GLYMA_05G209200, Puromycin-sensitive aminopeptidase, Glycine max

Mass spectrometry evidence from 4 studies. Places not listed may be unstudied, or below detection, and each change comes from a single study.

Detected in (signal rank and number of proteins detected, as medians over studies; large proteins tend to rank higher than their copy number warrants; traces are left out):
root	#170 of 5500 (1 study)
radicle	#580 of 3100 (1 study)
leaf	#760 of 4500 (2 studies, 350 to 1200)